Gallus gallus 2-deoxy-D-ribose 5-phosphate aldolase (DERA)

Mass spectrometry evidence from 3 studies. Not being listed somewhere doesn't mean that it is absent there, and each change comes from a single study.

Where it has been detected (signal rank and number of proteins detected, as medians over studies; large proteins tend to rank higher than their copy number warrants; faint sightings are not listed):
  liver; rank 1700 of 5300 (1 study)
  DT40 cells; rank 4100 of 6100 (1 study)

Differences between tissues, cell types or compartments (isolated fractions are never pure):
  migrasomes (collagen) vs cell body [Gallus gallus embryo cells]: 1.4x lower (n=3)
  migrasomes (trypsin) vs cell body [Gallus gallus embryo cells]: 1.6x lower (n=2)